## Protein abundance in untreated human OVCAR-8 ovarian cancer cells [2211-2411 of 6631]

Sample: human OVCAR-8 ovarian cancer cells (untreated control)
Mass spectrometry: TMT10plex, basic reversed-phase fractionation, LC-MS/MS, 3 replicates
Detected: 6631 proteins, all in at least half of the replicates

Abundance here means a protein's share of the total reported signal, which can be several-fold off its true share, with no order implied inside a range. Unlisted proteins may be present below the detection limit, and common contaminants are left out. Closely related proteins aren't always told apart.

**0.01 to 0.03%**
gene	description
AATF	Protein AATF
ACBD5	Acyl-CoA-binding domain-containing protein 5
ACTR1B	Beta-centractin
ADAM10	Disintegrin and metalloproteinase domain-containing protein 10
AGFG1	Arf-GAP domain and FG repeat-containing protein 1
AKT1	RAC-alpha serine/threonine-protein kinase
ALDH4A1	Delta-1-pyrroline-5-carboxylate dehydrogenase, mitochondrial
APAF1	Apoptotic protease-activating factor 1
ARF6	ADP-ribosylation factor 6
ARFGAP2	ADP-ribosylation factor GTPase-activating protein 2
ARHGAP5	Rho GTPase-activating protein 5
ARPC1A	Actin-related protein 2/3 complex subunit 1A
ATP5IF1	ATPase inhibitor, mitochondrial
ATP5PO	ATP synthase peripheral stalk subunit OSCP, mitochondrial
ATP6V0D1	V-type proton ATPase subunit d 1
ATP6V1E2/ATP6V1E1	V-type proton ATPase subunit E 2
AXL	Tyrosine-protein kinase receptor UFO
BAG3	BAG family molecular chaperone regulator 3
BRD8	Bromodomain-containing protein 8
CAMK2D/CAMK2A	Calcium/calmodulin-dependent protein kinase type II subunit delta
CAPN7	Calpain-7
CAV3/CAV1	Caveolin-3
CCDC150/MAD1L1	Coiled-coil domain-containing protein 150
CCDC47	PAT complex subunit CCDC47
CCNK	Cyclin-K
CD109	CD109 antigen
CDC16	Cell division cycle protein 16 homolog
CDK5RAP2	CDK5 regulatory subunit-associated protein 2
CHAMP1	Chromosome alignment-maintaining phosphoprotein 1
CHMP4A	Charged multivesicular body protein 4a
CHTOP	Chromatin target of PRMT1 protein
CNBP	CCHC-type zinc finger nucleic acid binding protein
COA7	Cytochrome c oxidase assembly factor 7
COTL1	Coactosin-like protein
CPNE1	Copine-1
DCTPP1	dCTP pyrophosphatase 1
DDT/DDTL	D-dopachrome decarboxylase
DIMT1	Dimethyladenosine transferase
DLG2/DLG1	Disks large homolog 2
DNAJB7/DNAJB6/DNAJB8/…	DnaJ homolog subfamily B member 7
DNAJC10	DnaJ homolog subfamily C member 10
DNAJC11	DnaJ homolog subfamily C member 11
EIF6	Eukaryotic translation initiation factor 6
ELMO2/ELMO1	Engulfment and cell motility protein 2
ERGIC3	Endoplasmic reticulum-Golgi intermediate compartment protein 3
ETS1	Protein C-ets-1
FADS2	Acyl-CoA 6-desaturase
FAM83H	Protein FAM83H
FKBP9/FKBP9P1	Peptidyl-prolyl cis-trans isomerase FKBP9
FNBP1L	Formin-binding protein 1-like
FNDC3B	Fibronectin type III domain-containing protein 3B
GATAD2B	Transcriptional repressor p66-beta
GLMN	Glomulin
GOSR2	Golgi SNAP receptor complex member 2
GPHN	Gephyrin
GSDME	Gasdermin-E
GTF2E1	General transcription factor IIE subunit 1
HDHD5	Haloacid dehalogenase-like hydrolase domain-containing 5
HEATR6	HEAT repeat-containing protein 6
HINT1	Adenosine 5'-monophosphoramidase HINT1
HIP1R	Huntingtin-interacting protein 1-related protein
HK2/HK3	Hexokinase-2
HMGCLL1/HMGCL	3-hydroxy-3-methylglutaryl-CoA lyase, cytoplasmic
HSPA2	Heat shock-related 70 kDa protein 2
IFIT1B/IFIT5	Protein IFIT1 homolog B
INO80	Chromatin-remodeling ATPase INO80
INTS13	Integrator complex subunit 13
ISOC1	Isochorismatase domain-containing protein 1
ITGA3	Integrin alpha-3
KIF2A	Kinesin-like protein KIF2A
L1CAM	Neural cell adhesion molecule L1
L2HGDH	L-2-hydroxyglutarate dehydrogenase, mitochondrial
LARS2	Leucine--tRNA ligase, mitochondrial
LGMN	Legumain
LRRC42	Leucine-rich repeat-containing protein 42
LRRC8E	Volume-regulated anion channel subunit LRRC8E
LSM14A	Protein LSM14 homolog A
MAP3K7	Mitogen-activated protein kinase kinase kinase 7
MATN2	Matrilin-2
MBNL1/MBNL3	Muscleblind-like protein 1
MESD	LRP chaperone MESD
MFAP1	Microfibrillar-associated protein 1
MNAT1	CDK-activating kinase assembly factor MAT1
MPP3/MPP7	MAGUK p55 subfamily member 3
MRPL39	Large ribosomal subunit protein mL39
NAGK	N-acetyl-D-glucosamine kinase
NCOR1	Nuclear receptor corepressor 1
NDRG1	Protein NDRG1
NDUFA8	NADH dehydrogenase [ubiquinone] 1 alpha subcomplex subunit 8
NECAP1	Adaptin ear-binding coat-associated protein 1
NELFB	Negative elongation factor B
NMD3	60S ribosomal export protein NMD3
OGFOD1	Prolyl 3-hydroxylase OGFOD1
OSBPL9	Oxysterol-binding protein-related protein 9
P3H1/P3H2	Prolyl 3-hydroxylase 1
PALM	Paralemmin-1
PALS1	Protein PALS1
PANX1	Pannexin-1
PFDN6	Prefoldin subunit 6
PFN2	Profilin-2
PGRMC2	Membrane-associated progesterone receptor component 2
PI4K2A	Phosphatidylinositol 4-kinase type 2-alpha
PIGT	GPI-anchor transamidase component PIGT
PLEKHA7	Pleckstrin homology domain-containing family A member 7
PLXNA1/PLXNA2/PLXNA4	Plexin-A1
PMVK	Phosphomevalonate kinase
POLB	DNA polymerase beta
POLR1E	DNA-directed RNA polymerase I subunit RPA49
POLR3B	DNA-directed RNA polymerase III subunit RPC2
PPIG	Peptidyl-prolyl cis-trans isomerase G
PPP1R8	Nuclear inhibitor of protein phosphatase 1
PPP1R9B	Neurabin-2
PPP3R1	Calcineurin subunit B type 1
PRKCI	Protein kinase C iota type
PRPSAP1	Phosphoribosyl pyrophosphate synthase-associated protein 1
PSMG1	Proteasome assembly chaperone 1
PURB/PURG	Transcriptional regulator protein Pur-beta
RAB18	Ras-related protein Rab-18
RAF1	RAF proto-oncogene serine/threonine-protein kinase
RBBP5	Retinoblastoma-binding protein 5
RBM12B	RNA-binding protein 12B
RBM34	RNA-binding protein 34
RIOK1	Serine/threonine-protein kinase RIO1
RPF2	Ribosome production factor 2 homolog
RPL31	Large ribosomal subunit protein eL31
RPL37AP8/RPL37A	Putative ribosomal protein eL43-like
RPRD2	Regulation of nuclear pre-mRNA domain-containing protein 2
RPS20	Small ribosomal subunit protein uS10
RPS6KA6/RPS6KA3	Ribosomal protein S6 kinase alpha-6
S100A11	Protein S100-A11
SDF4	45 kDa calcium-binding protein
SEC62	Translocation protein SEC62
SERPINB1	Leukocyte elastase inhibitor
SFXN1	Sideroflexin-1
SHMT1	Serine hydroxymethyltransferase, cytosolic
SLC12A4/SLC12A5	Solute carrier family 12 member 4
SMARCAD1	SWI/SNF-related matrix-associated actin-dependent regulator of chromatin subfamily A containing DEAD/H box 1
SMG1	Serine/threonine-protein kinase SMG1
SMU1	WD40 repeat-containing protein SMU1
SNAPC4	snRNA-activating protein complex subunit 4
SPECC1/CARD14	Cytospin-B
STARD13	StAR-related lipid transfer protein 13
STAT3	Signal transducer and activator of transcription 3
STRN3	Striatin-3
STX7	Syntaxin-7
SUMO1P1/SUMO1	Small ubiquitin-related modifier 5
TAP1	Antigen peptide transporter 1
TBC1D9B	TBC1 domain family member 9B
TFG	Protein TFG
TFIP11	Tuftelin-interacting protein 11
TIPRL	TIP41-like protein
TKFC	Triokinase/FMN cyclase
TLK2	Serine/threonine-protein kinase tousled-like 2
TNPO3	Transportin-3
TONSL	Tonsoku-like protein
TP53RK	EKC/KEOPS complex subunit TP53RK
TRAF2	TNF receptor-associated factor 2
TRIR	Telomerase RNA component interacting RNase
UBE2T	Ubiquitin-conjugating enzyme E2 T
UBXN1	UBX domain-containing protein 1
UCK2	Uridine-cytidine kinase 2
UTP15	U3 small nucleolar RNA-associated protein 15 homolog
VASP	Vasodilator-stimulated phosphoprotein
WASHC1/WASH2P/WASH3P	WASH complex subunit 1
WDR82	WD repeat-containing protein 82
ZMYM4/ZMYM5	Zinc finger MYM-type protein 4
ZNF143	Zinc finger protein 143
ZNF207	BUB3-interacting and GLEBS motif-containing protein ZNF207
ZNHIT6	Box C/D snoRNA protein 1

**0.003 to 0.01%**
gene	protein
AFG2B	ATPase family gene 2 protein homolog B
ALG5	Dolichyl-phosphate beta-glucosyltransferase
C8orf33	UPF0488 protein C8orf33
CBX5	Chromobox protein homolog 5
CCDC124	Coiled-coil domain-containing protein 124
CDC42EP4	Cdc42 effector protein 4
CPOX	Oxygen-dependent coproporphyrinogen-III oxidase, mitochondrial
DCAF7	DDB1- and CUL4-associated factor 7
DMAP1	DNA methyltransferase 1-associated protein 1
GET3	ATPase GET3
IFI16/PYHIN1	Gamma-interferon-inducible protein 16
KIF22	Kinesin-like protein KIF22
NDUFS5	NADH dehydrogenase [ubiquinone] iron-sulfur protein 5
NEDD4	E3 ubiquitin-protein ligase NEDD4
NOP16	Nucleolar protein 16
NOP9	Nucleolar protein 9
PACSIN3	Protein kinase C and casein kinase substrate in neurons protein 3
PPAN	Suppressor of SWI4 1 homolog
PTBP2	Polypyrimidine tract-binding protein 2
RNF25	E3 ubiquitin-protein ligase RNF25
SEC61A1/SEC61A2	Protein transport protein Sec61 subunit alpha isoform 1
SERPINB8	Serpin B8
SLC4A7/SLC4A10	Sodium bicarbonate cotransporter 3
SMARCD1	SWI/SNF-related matrix-associated actin-dependent regulator of chromatin subfamily D member 1
SMG8	Nonsense-mediated mRNA decay factor SMG8
SNX4	Sorting nexin-4
STAG1	Cohesin subunit SA-1
SUMO3/SUMO4	Small ubiquitin-related modifier 3
SUZ12	Polycomb protein SUZ12
UNC119B	Protein unc-119 homolog B
USP39	Ubiquitin carboxyl-terminal hydrolase 39
ZHX2	Zinc fingers and homeoboxes protein 2